WARS1, Tryptophan--tRNA ligase, cytoplasmic, Equus caballus

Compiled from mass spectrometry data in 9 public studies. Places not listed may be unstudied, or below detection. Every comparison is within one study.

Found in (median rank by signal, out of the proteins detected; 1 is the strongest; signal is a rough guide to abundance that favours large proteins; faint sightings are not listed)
myofibroblasts  no. 39 of 3200 (1 study)
left atrium  no. 140 of 2800 (2 studies, 120 to 150)
right atrium  no. 150 of 3000 (1 study)
left ventricle  no. 150 of 2700 (1 study)
uterine fluid  no. 55 of 360 (1 study)
endometrium  no. 280 of 2000 (1 study)
common digital extensor tendon  no. 470 of 3800 (1 study)
deep digital flexor tendon  no. 530 of 3900 (1 study)
superficial digital flexor tendon  no. 630 of 4600 (1 study)
synovial fluid  no. 260 of 670 (1 study)
articular cartilage  no. 860 of 3000 (1 study)

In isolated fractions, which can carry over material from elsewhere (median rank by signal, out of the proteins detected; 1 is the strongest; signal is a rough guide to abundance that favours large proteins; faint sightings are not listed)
myofibroblasts, culture medium  no. 62 of 610 (1 study)
co-culture, culture medium  no. 85 of 600 (1 study)
blood plasma, depleted of abundant proteins  no. 230 of 930 (1 study)